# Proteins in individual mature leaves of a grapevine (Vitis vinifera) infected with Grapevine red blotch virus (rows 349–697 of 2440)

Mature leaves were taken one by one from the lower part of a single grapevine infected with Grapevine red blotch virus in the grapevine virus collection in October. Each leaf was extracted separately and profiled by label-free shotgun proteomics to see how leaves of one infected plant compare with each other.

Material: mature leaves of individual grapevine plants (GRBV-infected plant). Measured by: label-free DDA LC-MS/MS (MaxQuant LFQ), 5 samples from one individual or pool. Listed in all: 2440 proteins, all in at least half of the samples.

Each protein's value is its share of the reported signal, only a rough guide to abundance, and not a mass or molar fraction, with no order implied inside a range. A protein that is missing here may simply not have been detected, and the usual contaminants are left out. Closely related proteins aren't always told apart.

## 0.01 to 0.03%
gene name	protein
40N03_150	Pyruvate kinase
acsF	Uncharacterized protein
atpI	ATP synthase subunit a, chloroplastic
CCD4a	Carotenoid cleavage dioxygenase 4a
CHI2/CHI1	Chalcone--flavanone isomerase 2
CHIT3	Acidic endochitinase
clpP	ATP-dependent Clp protease proteolytic subunit
CSD1	Superoxide dismutase
CYN	Cyanate hydratase
GSVIVT00034021001	Small ribosomal subunit protein uS2
L-IDH2	Enoyl reductase (ER) domain-containing protein
PDC1	Pyruvate decarboxylase 1
petD	Cytochrome b6-f complex subunit 4
PFP-ALPHA	Pyrophosphate--fructose 6-phosphate 1-phosphotransferase subunit alpha
Qor	NAD(P)H dehydrogenase (quinone)
rpl2-A	Large ribosomal subunit protein uL2cz/uL2cy
THI1-2	Thiamine thiazole synthase 2, chloroplastic
TIL	Temperature-induced lipocalin
Tl1	Putative thaumatin-like protein
VITISV_000603	40S ribosomal protein S7
VITISV_001355	AAA+ ATPase domain-containing protein
VITISV_001956	KOW domain-containing protein
VITISV_001979	Alpha/beta hydrolase fold-3 domain-containing protein
VITISV_005451	glutathione transferase
VITISV_005654	4-hydroxy-3-methylbut-2-en-1-yl diphosphate synthase (ferredoxin), chloroplastic
VITISV_006765	Uncharacterized protein
VITISV_007438	Proteasome subunit alpha type
VITISV_007608	Adenosine kinase
VITISV_008621	T-complex protein 1 subunit delta
VITISV_009130	Nodulin-related protein 1
VITISV_011364	40S ribosomal protein S7
VITISV_011731	S-(hydroxymethyl)glutathione dehydrogenase
VITISV_028791	Alkyl transferase
VITISV_030014	3-oxoacyl-[acyl-carrier-protein] synthase
VITISV_030551	NADP-dependent oxidoreductase domain-containing protein
VITISV_031886	Uncharacterized protein
VITISV_033715	Triosephosphate isomerase, cytosolic
VITISV_034303	Pectinesterase
VITISV_035026	Pathogen-related protein
VITISV_035368	Ras-related protein RIC2
VITISV_039682	PsbP C-terminal domain-containing protein
VITISV_039858	60S ribosomal protein L3
VITISV_040294	NADP-dependent oxidoreductase domain-containing protein
VITISV_040459	Peptidyl-prolyl cis-trans isomerase
VITISV_041925	Dienelactone hydrolase domain-containing protein
VIT_00s0179g00300	MPBQ/MBSQ family SAM-binding methyltransferase profile domain-containing protein
VIT_00s0225g00020	Large ribosomal subunit protein uL15/eL18 domain-containing protein
VIT_00s0227g00110	Glyoxylate/succinic semialdehyde reductase 1
VIT_00s0324g00070	Glycosyltransferase
VIT_00s0391g00020	Haloacid dehalogenase-like hydrolase domain-containing protein
VIT_00s0415g00030	Heat shock 70 kDa protein, mitochondrial
VIT_00s1674g00010	phosphoglycolate phosphatase
VIT_01s0010g02900	Proteasome subunit beta type
VIT_01s0011g00930	Peptidylprolyl isomerase
VIT_01s0011g04350	Fructose-bisphosphate aldolase
VIT_01s0011g04500	FAD-binding FR-type domain-containing protein
VIT_01s0026g00990	Pyruvate dehydrogenase E1 component subunit alpha
VIT_01s0026g01720	Single-stranded DNA-binding protein WHY1, chloroplastic
VIT_01s0127g00720	Carbonic anhydrase
VIT_02s0025g00340	monodehydroascorbate reductase (NADH)
VIT_02s0025g00900	6-phosphogluconate dehydrogenase, decarboxylating
VIT_02s0025g01500	Nucleoside diphosphate kinase
VIT_02s0025g03600	Glutathione peroxidase
VIT_02s0154g00040	Thylakoid lumenal protein TL20.3, chloroplastic
VIT_03s0017g01760	Gamma aminobutyrate transaminase 3, chloroplastic
VIT_03s0038g02070	AIG1-type G domain-containing protein
VIT_03s0038g03120	Isopropylmalate dehydrogenase-like domain-containing protein
VIT_03s0038g03250	NmrA-like domain-containing protein
VIT_03s0038g04210	non-specific serine/threonine protein kinase
VIT_03s0063g00370	Nitrite reductase 1
VIT_03s0063g00610	Enoyl reductase (ER) domain-containing protein
VIT_03s0063g01110	Probable N-acetyl-gamma-glutamyl-phosphate reductase, chloroplastic
VIT_03s0063g02040	ResB-like domain-containing protein
VIT_03s0063g02100	Dolichyl-diphosphooligosaccharide--protein glycosyltransferase 48 kDa subunit
VIT_03s0063g02450	Coatomer subunit gamma
VIT_03s0091g00160	Basic secretory protease
VIT_04s0008g01270	Hexosyltransferase
VIT_04s0008g02560	Protein kinase domain-containing protein
VIT_04s0008g03010	aspartate--tRNA ligase
VIT_04s0008g05330	RNA helicase
VIT_04s0008g05810	NADP-dependent glyceraldehyde-3-phosphate dehydrogenase
VIT_04s0008g06780	Glutathione peroxidase
VIT_04s0023g00740	Thioredoxin domain-containing protein
VIT_04s0023g01300	Xaa-Pro aminopeptidase
VIT_04s0044g01750	Thioredoxin reductase
VIT_05s0020g01170	TCTP domain-containing protein
VIT_05s0020g02240	At4g15545-like C-terminal domain-containing protein
VIT_05s0020g02540	Dienelactone hydrolase domain-containing protein
VIT_05s0020g02770	DUF3700 domain-containing protein
VIT_05s0020g03170	Lipoxygenase
VIT_05s0020g04590	acylaminoacyl-peptidase
VIT_05s0049g01130	NADP-dependent oxidoreductase domain-containing protein
VIT_05s0051g00720	acetyl-CoA C-acyltransferase
VIT_05s0062g00890	Uncharacterized protein
VIT_05s0062g01160	Pectinesterase
VIT_05s0077g02020	soluble epoxide hydrolase
VIT_05s0077g02140	Uncharacterized protein
VIT_05s0094g00100	Peptidylprolyl isomerase
VIT_05s0094g00870	Large ribosomal subunit protein uL18 C-terminal eukaryotes domain-containing protein
VIT_05s0094g01120	2-alkenal reductase [NAD(P)(+)]
VIT_05s0094g01550	Guanosine nucleotide diphosphate dissociation inhibitor
VIT_05s0124g00020	Isocitrate lyase
VIT_06s0004g00360	Large ribosomal subunit protein uL4 C-terminal domain-containing protein
VIT_06s0004g00480	Tubulin alpha chain
VIT_06s0004g02330	assimilatory sulfite reductase (ferredoxin)
VIT_06s0004g06020	Alpha-1,4 glucan phosphorylase
VIT_06s0004g06640	pyridoxal 5'-phosphate synthase (glutamine hydrolyzing)
VIT_06s0004g08460	CBS domain-containing protein
VIT_06s0009g02020	Tubulin beta chain
VIT_06s0009g02410	Elongation factor 1-beta 1
VIT_06s0009g02790	dihydropyrimidinase
VIT_06s0061g00120	Glucan endo-1,3-beta-glucosidase
VIT_06s0061g01340	2-carboxy-D-arabinitol-1-phosphatase
VIT_06s0080g00940	cyanoalanine nitrilase
VIT_07s0005g00180	AIG1-type G domain-containing protein
VIT_07s0005g00290	UspA domain-containing protein
VIT_07s0005g00880	fumarate hydratase
VIT_07s0005g01460	Probable glutamyl endopeptidase, chloroplastic
VIT_07s0005g03640	Dolichyl-diphosphooligosaccharide--protein glycosyltransferase subunit 2
VIT_07s0031g00920	Uncharacterized protein
VIT_07s0031g01560	Uncharacterized protein
VIT_07s0031g02560	RCC1-like domain-containing protein
VIT_07s0104g00420	Dienelactone hydrolase domain-containing protein
VIT_07s0129g00310	Formamidase
VIT_07s0151g00090	Enoyl reductase (ER) domain-containing protein
VIT_08s0007g01630	Tubulin beta chain
VIT_08s0007g03250	GST N-terminal domain-containing protein
VIT_08s0007g03390	Cell division protein FtsZ-like 2-1, chloroplastic
VIT_08s0007g06390	enoyl-[acyl-carrier-protein] reductase (NADH)
VIT_08s0007g07180	Eukaryotic translation initiation factor 3 subunit C
VIT_08s0007g07400	Glutamate dehydrogenase
VIT_08s0007g07460	CCT-theta
VIT_08s0007g07470	Uncharacterized protein
VIT_08s0007g07530	NADPH-dependent aldehyde reductase-like protein, chloroplastic
VIT_08s0007g08290	Tr-type G domain-containing protein
VIT_08s0007g08370	Small ribosomal subunit protein uS5
VIT_08s0007g08690	HP domain-containing protein
VIT_08s0040g00410	Proteasome subunit alpha type
VIT_08s0040g01700	Isocitrate dehydrogenase
VIT_08s0040g03300	Histone H2A
VIT_08s0056g01690	Plastidal glycolate/glycerate translocator 1, chloroplastic
VIT_08s0058g00390	40S ribosomal protein S4
VIT_08s0105g00590	Chlorophyll synthase, chloroplastic
VIT_09s0002g00340	alanine transaminase
VIT_09s0002g01310	Cupin type-1 domain-containing protein
VIT_09s0002g01620	Uncharacterized protein
VIT_09s0002g01800	Acetyltransferase component of pyruvate dehydrogenase complex
VIT_09s0002g02340	Glyoxylate/succinic semialdehyde reductase 2, chloroplastic
VIT_09s0002g04330	Small ribosomal subunit protein uS17c
VIT_09s0002g04360	Cyanobacterial aminoacyl-tRNA synthetase CAAD domain-containing protein
VIT_09s0002g04680	Heat shock 70 kDa protein 14
VIT_09s0002g05180	Cysteine-rich transmembrane domain-containing protein
VIT_09s0002g05600	ABC transporter domain-containing protein
VIT_09s0002g08260	CobW C-terminal domain-containing protein
VIT_10s0003g00990	pyruvate decarboxylase
VIT_10s0003g01360	Oryzain alpha chain
VIT_10s0003g03090	NAD(P)-binding domain-containing protein
VIT_10s0003g03150	60S ribosomal protein L18a
VIT_10s0003g05320	Tubulin beta chain
VIT_10s0042g00070	Proteasome subunit alpha type
VIT_10s0116g01660	Lactoylglutathione lyase
VIT_11s0016g00900	aldehyde dehydrogenase (NAD(+))
VIT_11s0016g03440	lactoylglutathione lyase
VIT_11s0016g05260	DUF3119 family protein
VIT_11s0052g01030	Mitochondrial outer membrane protein porin 6
VIT_11s0065g00360	Biotin carboxylase
VIT_11s0149g00040	adenylate kinase
VIT_11s0149g00380	GH18 domain-containing protein
VIT_12s0028g01250	ATP-dependent Clp protease proteolytic subunit
VIT_12s0028g03130	26S proteasome non-ATPase regulatory subunit 2 homolog
VIT_12s0057g01200	Acetyl-CoA acetyltransferase, cytosolic 1
VIT_12s0059g00270	NADPH-protochlorophyllide oxidoreductase
VIT_12s0059g01810	Photosystem II repair protein PSB27-H1, chloroplastic
VIT_13s0019g04480	Adenosine kinase
VIT_13s0047g01160	60S ribosomal protein L13
VIT_13s0064g00170	Ribosomal protein
VIT_13s0064g00970	ATP synthase subunit O, mitochondrial
VIT_13s0067g00270	60S acidic ribosomal protein P0
VIT_13s0067g02450	Uroporphyrinogen decarboxylase
VIT_13s0067g03800	Cytochrome c oxidase subunit 6b-1
VIT_13s0067g03810	Cytochrome c oxidase subunit 6b-1
VIT_14s0006g00350	Glutamine synthetase
VIT_14s0006g00630	GST N-terminal domain-containing protein
VIT_14s0006g02020	NADH dehydrogenase [ubiquinone] iron-sulfur protein 1, mitochondrial
VIT_14s0030g02020	NADP-dependent oxidoreductase domain-containing protein
VIT_14s0060g00060	RNA helicase
VIT_14s0060g00850	PsbP C-terminal domain-containing protein
VIT_14s0060g01930	Large ribosomal subunit protein uL15/eL18 domain-containing protein
VIT_14s0060g02360	Histone H2A
VIT_14s0060g02430	PsbP C-terminal domain-containing protein
VIT_14s0066g00050	Protein SIEVE ELEMENT OCCLUSION B
VIT_14s0066g00120	Protein SIEVE ELEMENT OCCLUSION B
VIT_14s0066g00950	Isocitrate dehydrogenase
VIT_14s0066g01110	50S ribosomal protein L12, chloroplastic
VIT_14s0066g02550	Plasma membrane ATPase
VIT_14s0081g00500	H15 domain-containing protein
VIT_15s0021g00500	Malic enzyme
VIT_15s0021g00920	ATP synthase subunit delta', mitochondrial
VIT_15s0021g02230	T-complex protein 1 subunit alpha
VIT_15s0024g00390	Large ribosomal subunit protein uL3c
VIT_15s0046g01470	Cyanobacterial aminoacyl-tRNA synthetase CAAD domain-containing protein
VIT_15s0046g01760	Reticulon-like protein
VIT_15s0046g03670	Malic enzyme
VIT_16s0022g02320	phosphoglucomutase (alpha-D-glucose-1,6-bisphosphate-dependent)
VIT_16s0050g00490	Tripeptidyl-peptidase 2
VIT_16s0050g01510	Protein SGT1-like B
VIT_16s0098g01200	Probable 6-phosphogluconolactonase
VIT_16s0098g01580	Luminal-binding protein 5
VIT_16s0098g01630	Importin N-terminal domain-containing protein
VIT_17s0000g04270	PPIase cyclophilin-type domain-containing protein
VIT_17s0000g05030	UDP-arabinopyranose mutase
VIT_17s0000g05250	Uncharacterized protein
VIT_17s0000g05540	Plasma membrane ATPase
VIT_17s0000g06670	Eukaryotic translation initiation factor 5A
VIT_17s0000g08390	1-deoxy-D-xylulose-5-phosphate reductoisomerase
VIT_17s0000g09230	Plant intracellular Ras-group-related LRR protein 9
VIT_18s0001g00360	Phosphoprotein ECPP44
VIT_18s0001g00480	CCT-beta
VIT_18s0001g00510	Prolyl endopeptidase
VIT_18s0001g00690	glutathione transferase
VIT_18s0001g01490	Uncharacterized protein
VIT_18s0001g02050	Protein TolB
VIT_18s0001g04980	Uncharacterized protein
VIT_18s0001g07240	14-3-3 domain-containing protein
VIT_18s0001g08250	Tubulin alpha chain
VIT_18s0001g08270	Amino acid transporter transmembrane domain-containing protein
VIT_18s0001g09890	D-3-phosphoglycerate dehydrogenase
VIT_18s0001g10330	Subtilisin-like protease SBT1.9
VIT_18s0001g11140	Peptidase S9 prolyl oligopeptidase catalytic domain-containing protein
VIT_18s0001g11470	Cytochrome P450 82A3
VIT_18s0001g12290	Outer envelope pore protein 24, chloroplastic
VIT_18s0001g12730	Gamma carbonic anhydrase 1, mitochondrial
VIT_18s0001g12760	Proteasome subunit alpha type
VIT_18s0001g13430	Coatomer subunit alpha
VIT_18s0001g14010	sulfate adenylyltransferase
VIT_18s0001g15360	PsbP C-terminal domain-containing protein
VIT_18s0089g01420	AB hydrolase-1 domain-containing protein
VIT_19s0014g00070	all-trans-nonaprenyl-diphosphate synthase [geranylgeranyl-diphosphatespecific]
VIT_19s0014g01640	Malate dehydrogenase
VIT_19s0014g02480	Probable bifunctional methylthioribulose-1-phosphate dehydratase/enolase-phosphatase E1 1
VIT_19s0014g02840	3-deoxy-manno-octulosonate cytidylyltransferase
VIT_19s0085g00880	Succinate-semialdehyde dehydrogenase
VIT_19s0140g00210	Heme-binding protein 2
VvChi4A	Class IV endochitinase
WSK_1030	UspA domain-containing protein
ZEP	Zeaxanthin epoxidase, chloroplastic

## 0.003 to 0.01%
gene	protein name
cob2	Cytochrome b
F6HLL9	glucan endo-1,3-beta-D-glucosidase
Gr	Glutathione reductase
TIP2	Aquaporin TIP2
VITISV_000975	4-coumarate--CoA ligase
VITISV_016119	Methylenetetrahydrofolate reductase
VITISV_017581	Sucrose-phosphate synthase
VITISV_019712	acetate--CoA ligase
VITISV_024946	Calcium-transporting ATPase
VITISV_025505	NADP-dependent oxidoreductase domain-containing protein
VITISV_027797	Lactoylglutathione lyase
VITISV_028800	DUF3700 domain-containing protein
VITISV_033628	Fumarylacetoacetase
VITISV_037862	leucine--tRNA ligase
VITISV_040920	40S ribosomal protein S27
VITISV_044041	coproporphyrinogen oxidase
VIT_00s0199g00150	Cyanobacterial aminoacyl-tRNA synthetase CAAD domain-containing protein
VIT_00s0199g00170	cysteine desulfurase
VIT_00s0264g00030	Aconitate hydratase
VIT_00s0313g00080	Kinesin motor domain-containing protein
VIT_00s0759g00010	Porphobilinogen deaminase, chloroplastic
VIT_00s2086g00010	Fe2OG dioxygenase domain-containing protein
VIT_01s0011g02280	Alanine--tRNA ligase
VIT_01s0026g01340	Glutathione S-transferase
VIT_01s0150g00620	Gut esterase 1
VIT_02s0025g04250	Thaumatin-like protein
VIT_03s0063g02030	4-hydroxy-3-methylbut-2-enyl diphosphate reductase
VIT_03s0063g02420	Ras-related protein Rab7
VIT_03s0088g01040	Aminotransferase class I/classII large domain-containing protein
VIT_03s0091g00700	ATP-dependent Clp protease proteolytic subunit
VIT_04s0008g00770	Serine hydroxymethyltransferase
VIT_04s0008g01190	NAD-dependent epimerase/dehydratase domain-containing protein
VIT_04s0008g02320	Coatomer subunit beta
VIT_04s0008g07400	NAD(P)-binding domain-containing protein
VIT_04s0023g01970	Glucose-6-phosphate 1-epimerase
VIT_04s0210g00180	Isopropylmalate dehydrogenase-like domain-containing protein
VIT_05s0077g00690	Galactokinase
VIT_05s0077g01560	Bet v I/Major latex protein domain-containing protein
VIT_05s0094g01390	Outer envelope pore protein 37, chloroplastic
VIT_06s0004g02120	Dicarboxylate transporter 1, chloroplastic
VIT_06s0004g02380	NAD-dependent epimerase/dehydratase domain-containing protein
VIT_06s0004g03190	Proteasome subunit beta
VIT_06s0004g06140	Large ribosomal subunit protein uL4c
VIT_06s0009g02230	Cysteine proteinase inhibitor
VIT_07s0005g00750	Sucrose synthase
VIT_07s0005g00840	Ribosomal protein L19
VIT_07s0005g01330	small monomeric GTPase
VIT_07s0104g00600	Elongation factor Tu
VIT_07s0151g01000	Uncharacterized protein
VIT_08s0007g00920	Tropinone reductase-like
VIT_08s0007g01430	Universal stress protein PHOS32
VIT_08s0007g03610	monodehydroascorbate reductase (NADH)
VIT_08s0007g09010	S-formylglutathione hydrolase
VIT_08s0032g00910	FAS1 domain-containing protein
VIT_08s0040g00320	non-reducing end alpha-L-arabinofuranosidase
VIT_09s0002g00980	Proteasome subunit alpha type
VIT_09s0002g02290	Beta-galactosidase
VIT_09s0002g03930	RuBisCO large subunit-binding protein subunit beta, chloroplastic
VIT_09s0002g05950	Cytochrome c domain-containing protein
VIT_09s0002g07500	AB hydrolase-1 domain-containing protein
VIT_10s0003g00890	Mg-protoporphyrin IX chelatase
VIT_10s0042g00950	Succinate--CoA ligase
VIT_10s0116g00560	Tyrosinase copper-binding domain-containing protein
VIT_10s0597g00030	Thioredoxin domain-containing protein
VIT_11s0016g02680	asparagine--tRNA ligase
VIT_11s0016g04290	3-hydroxyisobutyryl-CoA hydrolase
VIT_12s0028g02000	Phospholipase A1
VIT_12s0035g01130	Elongation factor 1-gamma
VIT_12s0142g00610	Citrate synthase
VIT_13s0019g01090	Triosephosphate isomerase, cytosolic
VIT_13s0019g04370	phosphoglucomutase (alpha-D-glucose-1,6-bisphosphate-dependent)
VIT_13s0067g01840	Ferritin
VIT_13s0084g00160	Uncharacterized protein
VIT_14s0006g03230	14-3-3 protein 4
VIT_14s0060g00550	ATP citrate synthase
VIT_14s0060g01290	Calreticulin
VIT_14s0060g02160	ATP-dependent Clp protease proteolytic subunit
VIT_14s0108g01500	Clp R domain-containing protein
VIT_14s0171g00430	Prohibitin
VIT_15s0046g01570	chitinase
VIT_15s0048g00900	Proteasome subunit beta type
VIT_15s0048g02980	Uncharacterized protein
VIT_16s0022g00670	Beta-fructofuranosidase
VIT_16s0022g01460	Small ribosomal subunit protein uS10 domain-containing protein
VIT_16s0022g01770	phosphopyruvate hydratase
VIT_16s0039g00690	G-patch domain-containing protein
VIT_16s0039g01680	phosphoenolpyruvate carboxykinase (ATP)
VIT_16s0050g00750	Short-chain dehydrogenase TIC 32, chloroplastic
VIT_16s0050g00850	C2 domain-containing protein
VIT_16s0100g00350	ABC transporter B family member 28
VIT_17s0000g03870	Phosphatase PP2A regulatory subunit A/Splicing factor 3B subunit 1-like HEAT repeat domain-containing protein
VIT_17s0000g09840	Adenosylhomocysteinase
VIT_17s0000g10280	Nucleoside diphosphate kinase
VIT_18s0001g00060	1,4-alpha-glucan branching enzyme
VIT_18s0001g02550	Delta-aminolevulinic acid dehydratase
VIT_18s0001g06330	14-3-3-like protein
VIT_18s0001g10780	Succinate dehydrogenase subunit 5, mitochondrial
VIT_18s0122g00630	NAD-dependent epimerase/dehydratase domain-containing protein
VIT_19s0014g03330	PPIase cyclophilin-type domain-containing protein
VIT_19s0014g04710	MORF/ORRM1/DAG-like MORF domain-containing protein
VIT_19s0027g00130	Translation initiation factor IF-2, chloroplastic
VIT_19s0085g01030	Metacaspase-5
VIT_19s0177g00320	Chloroplastic lipocalin